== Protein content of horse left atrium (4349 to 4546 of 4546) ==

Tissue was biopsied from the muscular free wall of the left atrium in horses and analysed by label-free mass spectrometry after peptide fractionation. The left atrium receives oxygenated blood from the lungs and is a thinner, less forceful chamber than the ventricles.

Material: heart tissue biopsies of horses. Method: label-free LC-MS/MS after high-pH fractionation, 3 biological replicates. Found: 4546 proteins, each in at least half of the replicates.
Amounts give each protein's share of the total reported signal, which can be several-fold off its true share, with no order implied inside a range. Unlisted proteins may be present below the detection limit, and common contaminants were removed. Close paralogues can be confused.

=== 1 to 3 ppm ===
gene,protein
ABHD5,abhydrolase domain containing 5
ABI2,abl-interactor 2
ACAP2,"ArfGAP with coiled-coil, ankyrin repeat and PH domains 2"
ADAM9,ADAM metallopeptidase domain 9
ADAMTSL4,ADAMTS-like 4
ALG11,"ALG11, alpha-1,2-mannosyltransferase"
ANKZF1,ankyrin repeat and zinc finger domain containing 1
AP1S2,"adaptor-related protein complex 1, sigma 2 subunit"
AP3S2,"adaptor-related protein complex 3, sigma 2 subunit"
ARAP1,"ArfGAP with RhoGAP domain, ankyrin repeat and PH domain 1"
ASH2L,"ash2 (absent, small, or homeotic)-like (Drosophila)"
BCL2,B-cell CLL/lymphoma 2
C6orf108,2-deoxynucleoside 5-phosphate N-hydrolase 1
CASP6,"caspase 6, apoptosis-related cysteine peptidase"
CDKN2AIP,Uncharacterized protein
CHERP,calcium homeostasis endoplasmic reticulum protein
CLEC16A,"C-type lectin domain family 16, member A"
CNOT3,"CCR4-NOT transcription complex, subunit 3"
CSTF1,"cleavage stimulation factor, 3 pre-RNA, subunit 1, 50kDa"
CSTF2T,"cleavage stimulation factor, 3 pre-RNA, subunit 2, 64kDa, tau variant"
CYP20A1,"cytochrome P450, family 20, subfamily A, polypeptide 1"
DCBLD2,"discoidin, CUB and LCCL domain containing 2"
DPP7,dipeptidyl-peptidase 7
DTD2,Uncharacterized protein
DTNB,"dystrobrevin, beta"
EFNB1,ephrin-B1
EIF1AD,eukaryotic translation initiation factor 1A domain containing
EIF4E2,eukaryotic translation initiation factor 4E family member 2
ENSECAG00000006311,Uncharacterized protein
ENSECAG00000007266,Uncharacterized protein
ENSECAG00000010004,Uncharacterized protein
ENSECAG00000010590,Uncharacterized protein
ENSECAG00000020905,Uncharacterized protein
ENSECAG00000024481,Uncharacterized protein
EOGT,EGF domain-specific O-linked N-acetylglucosamine (GlcNAc) transferase
FAM122A,family with sequence similarity 122A
FBLIM1,filamin binding LIM protein 1
FES,"FES proto-oncogene, tyrosine kinase"
FSTL1,follistatin-like 1
GAS7,growth arrest-specific 7
GGT7,gamma-glutamyltransferase 7
GHITM,Growth hormone-inducible transmembrane protein-like protein
GID8,GID complex subunit 8
GLTP,glycolipid transfer protein
GRWD1,glutamate-rich WD repeat containing 1
HDAC6,histone deacetylase 6
HMGN3,high mobility group nucleosomal binding domain 3
HMOX1,heme oxygenase (decycling) 1
HSD17B7,hydroxysteroid (17-beta) dehydrogenase 7
IGFBP3,insulin-like growth factor binding protein 3
IKBKG,"inhibitor of kappa light polypeptide gene enhancer in B-cells, kinase gamma"
ISG15,ISG15 ubiquitin-like modifier
ITPRIP,"inositol 1,4,5-trisphosphate receptor interacting protein"
KDM1A,lysine (K)-specific demethylase 1A
LMF1,lipase maturation factor 1
MAGI1,"membrane associated guanylate kinase, WW and PDZ domain containing 1"
MAN2C1,"mannosidase, alpha, class 2C, member 1"
MED29,mediator complex subunit 29
MRE11,MRE11 meiotic recombination 11 homolog A (S. cerevisiae)
MTFMT,mitochondrial methionyl-tRNA formyltransferase
MYEF2,myelin expression factor 2
NDE1,nudE neurodevelopment protein 1
NFKBIB,"nuclear factor of kappa light polypeptide gene enhancer in B-cells inhibitor, beta"
NUP50,nucleoporin 50kDa
OGFR,opioid growth factor receptor
PCMTD1,protein-L-isoaspartate (D-aspartate) O-methyltransferase domain containing 1
PJA2,"praja ring finger 2, E3 ubiquitin protein ligase"
PLCD3,"phospholipase C, delta 3"
PPIG,peptidylprolyl isomerase G (cyclophilin G)
PPP1R11,"protein phosphatase 1, regulatory (inhibitor) subunit 11"
PRKCD,"protein kinase C, delta"
PTEN,Uncharacterized protein
RAB4A,"RAB4A, member RAS oncogene family"
RAP2A,"RAP2A, member of RAS oncogene family"
RASA1,Uncharacterized protein
RFTN2,raftlin family member 2
RIC3,RIC3 acetylcholine receptor chaperone
RSL1D1,ribosomal L1 domain containing 1
SBF2,SET binding factor 2
SEC14L2,SEC14-like 2 (S. cerevisiae)
SEC61B,Sec61 beta subunit
SIKE1,suppressor of IKBKE 1
SLC12A4,Uncharacterized protein
SMAP1,small ArfGAP 1
SMPD1,"sphingomyelin phosphodiesterase 1, acid lysosomal"
SP3,Sp3 transcription factor
SRP19,Uncharacterized protein
STX6,syntaxin 6
STXBP2,syntaxin binding protein 2
SUMF2,sulfatase modifying factor 2
TBC1D24,Uncharacterized protein
TCP11L1,"t-complex 11, testis-specific-like 1"
TGOLN2,trans-golgi network protein 2
TMEM106B,transmembrane protein 106B
TMEM242,transmembrane protein 242
TMEM55A,transmembrane protein 55A
TMEM9B,"TMEM9 domain family, member B"
TOR1A,"torsin family 1, member A (torsin A)"
TRIM26,tripartite motif containing 26
TRIM3,tripartite motif containing 3
TRMT1L,tRNA methyltransferase 1 homolog (S. cerevisiae)-like
TRMT61B,tRNA methyltransferase 61 homolog B (S. cerevisiae)
TSR2,"TSR2, 20S rRNA accumulation, homolog (S. cerevisiae)"
UBLCP1,ubiquitin-like domain containing CTD phosphatase 1
UCK1,uridine-cytidine kinase 1
VPS39,vacuolar protein sorting 39 homolog (S. cerevisiae)
ZC3HAV1L,"zinc finger CCCH-type, antiviral 1-like"

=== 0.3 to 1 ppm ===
gene name,protein name
AIFM2,"apoptosis-inducing factor, mitochondrion-associated, 2"
ARHGAP26,Rho GTPase activating protein 26
ARHGEF17,Rho guanine nucleotide exchange factor (GEF) 17
ASCC1,Activating signal cointegrator 1 complex subuni 1-like protein
C10orf35,chromosome 10 open reading frame 35
C18orf8,chromosome 18 open reading frame 8
CAD,"carbamoyl-phosphate synthetase 2, aspartate transcarbamylase, and dihydroorotase"
CAMSAP1,calmodulin regulated spectrin-associated protein 1
CDC26,cell division cycle 26
CDK11A,Uncharacterized protein
CDK17,cyclin-dependent kinase 17
CDK9,cyclin-dependent kinase 9
CHURC1-FNTB,Uncharacterized protein
CNOT4,"CCR4-NOT transcription complex, subunit 4"
COL4A1,"collagen, type IV, alpha 1"
CRLF3,cytokine receptor-like factor 3
DDX28,DEAD (Asp-Glu-Ala-Asp) box polypeptide 28
DNAJB14,"DnaJ (Hsp40) homolog, subfamily B, member 14"
DPAGT1,dolichyl-phosphate (UDP-N-acetylglucosamine) N-acetylglucosaminephosphotransferase 1 (GlcNAc-1-P transferase)
DVL1,dishevelled segment polarity protein 1
ELP5,elongator acetyltransferase complex subunit 5
EML3,echinoderm microtubule associated protein like 3
ENSECAG00000003934,Uncharacterized protein
ENSECAG00000014674,Uncharacterized protein
ENSECAG00000017970,Uncharacterized protein
EVA1B,eva-1 homolog B (C. elegans)
EXOSC7,exosome component 7
EYA3,EYA transcriptional coactivator and phosphatase 3
FAM91A1,"family with sequence similarity 91, member A1"
FAM92A,"family with sequence similarity 92, member A1"
FMO3,flavin containing monooxygenase 3
HDDC2,HD domain containing 2
HEPACAM,hepatic and glial cell adhesion molecule
HERC1,HECT and RLD domain containing E3 ubiquitin protein ligase family member 1
INSR,insulin receptor
KDSR,3-ketodihydrosphingosine reductase
KIAA0907,
KIAA1191,
KIF2A,kinesin heavy chain member 2A
KLHDC4,kelch domain containing 4
KPNA2,"karyopherin alpha 2 (RAG cohort 1, importin alpha 1)"
LIG3,"ligase III, DNA, ATP-dependent"
LYRM2,LYR motif-containing protein 2-like protein
MAP4K3,mitogen-activated protein kinase kinase kinase kinase 3
MBD3,methyl-CpG binding domain protein 3
METTL16,methyltransferase like 16
MLF2,myeloid leukemia factor 2
MLH1,mutL homolog 1
MOCOS,molybdenum cofactor sulfurase
MSTO1,"misato 1, mitochondrial distribution and morphology regulator"
NCF2,neutrophil cytosolic factor 2
NELL2,NEL-like 2 (chicken)
NF1,neurofibromin 1
NFXL1,"nuclear transcription factor, X-box binding-like 1"
NHLRC1,"Equus caballus NHL repeat containing 1 (NHLRC1), mRNA."
NMD3,NMD3 ribosome export adaptor
NMI,N-myc (and STAT) interactor
PARP9,"poly (ADP-ribose) polymerase family, member 9"
PDCL,phosducin-like
PI4KB,"phosphatidylinositol 4-kinase, catalytic, beta"
PML,promyelocytic leukemia
POLR2F,polymerase (RNA) II (DNA directed) polypeptide F
PPFIA1,"protein tyrosine phosphatase, receptor type, f polypeptide (PTPRF), interacting protein (liprin), alpha 1"
PPIL4,peptidylprolyl isomerase (cyclophilin)-like 4
PPP1R1B,"protein phosphatase 1, regulatory (inhibitor) subunit 1B"
PPP2R5C,"protein phosphatase 2, regulatory subunit B, gamma"
PRKD1,protein kinase D1
PRMT3,protein arginine methyltransferase 3
PRRC1,proline-rich coiled-coil 1
QTRT2,queuine tRNA-ribosyltransferase domain containing 1
RAB33B,"RAB33B, member RAS oncogene family"
RAB3IP,Uncharacterized protein
RHBDF1,rhomboid 5 homolog 1 (Drosophila)
RP2,retinitis pigmentosa 2 (X-linked recessive)
SERINC1,serine incorporator 1
SESN1,sestrin 1
SESTD1,SEC14 and spectrin domains 1
SFXN1,sideroflexin 1
SPATA2,spermatogenesis associated 2
TCF25,transcription factor 25 (basic helix-loop-helix)
TMCC1,Uncharacterized protein
TMEM214,transmembrane protein 214
TRIR,chromosome 19 open reading frame 43
TSC22D1,"TSC22 domain family, member 1"
TTC9C,Tetratricopeptide repeat protein 9C-like protein
USP20,ubiquitin specific peptidase 20
USP48,ubiquitin specific peptidase 48
WBP4,WW domain binding protein 4
WDR11,WD repeat domain 11
YTHDC2,YTH domain containing 2
ZNF830,zinc finger protein 830